Polar and lipophilic metabolites in red leaf lettuce leaves after one day under white fluorescent light

Red leaf lettuce seedlings (cv. Banchu Red Fire) were raised hydroponically under white fluorescent light for two weeks, then given one more day of white fluorescent light at 300 µmol/(m2 s). The third leaf was harvested and analysed by GC-TOF mass spectrometry after methoximation and silylation. This reference condition is the white-light control for a comparison with narrow-band blue, green and red LEDs.

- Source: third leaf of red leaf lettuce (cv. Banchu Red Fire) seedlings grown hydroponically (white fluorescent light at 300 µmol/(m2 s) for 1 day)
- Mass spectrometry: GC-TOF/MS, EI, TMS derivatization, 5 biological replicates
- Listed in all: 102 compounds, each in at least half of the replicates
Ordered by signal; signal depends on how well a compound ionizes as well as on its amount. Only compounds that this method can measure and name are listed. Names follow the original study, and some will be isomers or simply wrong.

| rank | metabolite | seen in |
| --- | --- | --- |
| 1 | Glucose | 5/5 |
| 2 | Malic acid | 5/5 |
| 3 | Fructose | 5/5 |
| 4 | Quinic acid | 5/5 |
| 5 | Sucrose | 5/5 |
| 6 | myo-Inositol | 5/5 |
| 7 | Caffeic acid | 5/5 |
| 8 | Succinic acid | 5/5 |
| 9 | 3-Caffeoylquinic acid | 5/5 |
| 10 | Tartaric acid | 5/5 |
| 11 | Phosphoric acid | 5/5 |
| 12 | Glyceric acid | 5/5 |
| 13 | Glutamic acid | 5/5 |
| 14 | Palmitic acid | 5/5 |
| 15 | Citric acid | 5/5 |
| 16 | Pyroglutamic acid | 5/5 |
| 17 | Raffinose | 5/5 |
| 18 | Alanine | 5/5 |
| 19 | Proline | 5/5 |
| 20 | Serine | 5/5 |
| 21 | Putrescine | 5/5 |
| 22 | Threonine | 5/5 |
| 23 | Fumaric acid | 5/5 |
| 24 | Threonic acid | 5/5 |
| 25 | Glucose 6-phosphate | 5/5 |
| 26 | Glutamine | 5/5 |
| 27 | Linoleic acid | 5/5 |
| 28 | alpha-Linolenic acid | 5/5 |
| 29 | Maleic acid | 5/5 |
| 30 | 4-Aminobutyric acid | 5/5 |
| 31 | 1-Caffeoylquinic acid | 5/5 |
| 32 | Glycerol 3-phosphate | 5/5 |
| 33 | Cholesterol | 5/5 |
| 34 | 2-Methylmalic acid | 5/5 |
| 35 | Lactic acid | 5/5 |
| 36 | 2-Oxoglutaric acid | 5/5 |
| 37 | Galacturonic acid | 5/5 |
| 38 | Fructose 6-phosphate | 5/5 |
| 39 | Gluconic acid | 5/5 |
| 40 | Docosanol | 5/5 |
| 41 | Lumichrome | 5/5 |
| 42 | Levoglucosan | 5/5 |
| 43 | Trehalose | 5/5 |
| 44 | Malonic acid | 5/5 |
| 45 | Valine | 5/5 |
| 46 | Glycine | 5/5 |
| 47 | Dihydrouracil | 5/5 |
| 48 | Ethanolamine | 5/5 |
| 49 | Isoleucine | 5/5 |
| 50 | Aspartic acid | 5/5 |
| 51 | 2-Hydroxypyridine | 5/5 |
| 52 | Threonic acid-1,4-lactone | 5/5 |
| 53 | Ribose | 5/5 |
| 54 | Tryptamine | 5/5 |
| 55 | Ribitol | 5/5 |
| 56 | Xylose | 5/5 |
| 57 | Erythritol | 5/5 |
| 58 | myo-Inositol 1-phosphate | 5/5 |
| 59 | Stigmasterol | 5/5 |
| 60 | Arabinose | 5/5 |
| 61 | Ornithine | 5/5 |
| 62 | Stearic acid | 5/5 |
| 63 | Shikimic acid | 5/5 |
| 64 | O-Acetylserine | 5/5 |
| 65 | Phenylalanine | 5/5 |
| 66 | Ascorbic acid | 4/5 |
| 67 | Fucose | 5/5 |
| 68 | beta-Alanine | 5/5 |
| 69 | Quercetin | 5/5 |
| 70 | Pyruvic acid | 5/5 |
| 71 | Glycolic acid | 5/5 |
| 72 | 1,3-Diaminopropane | 5/5 |
| 73 | Leucine | 5/5 |
| 74 | Glutaric acid | 5/5 |
| 75 | 3-Aminopiperidin-2-one | 5/5 |
| 76 | Lysine | 5/5 |
| 77 | Glycerol | 5/5 |
| 78 | Nicotinic acid | 5/5 |
| 79 | Nicotianamine | 5/5 |
| 80 | Phytol | 5/5 |
| 81 | Itaconic acid | 5/5 |
| 82 | Galactinol | 5/5 |
| 83 | Homoserine | 5/5 |
| 84 | Uridine | 5/5 |
| 85 | Methionine | 5/5 |
| 86 | Serotonin | 5/5 |
| 87 | gamma-Tocopherol | 5/5 |
| 88 | Cystine | 5/5 |
| 89 | Aconitic acid | 5/5 |
| 90 | Tyrosine | 5/5 |
| 91 | Methyl galactopyranoside | 5/5 |
| 92 | Spermidine | 5/5 |
| 93 | beta-Sitosterol | 5/5 |
| 94 | Isocitric acid | 5/5 |
| 95 | Sinapic acid | 5/5 |
| 96 | Cysteine | 5/5 |
| 97 | Tryptophan | 5/5 |
| 98 | Inosine | 5/5 |
| 99 | Suberic acid | 5/5 |
| 100 | alpha-Tocopherol | 5/5 |
| 101 | Histidine | 5/5 |
| 102 | Arginine | 5/5 |

Soluble sugars (glucose, fructose, sucrose) and organic acids such as malic and quinic acid lead the list, as expected for a photosynthesizing leaf. Caffeic acid and 3-caffeoylquinic acid (chlorogenic acid) also rank high, reflecting the active phenylpropanoid metabolism of red-leaf cultivars.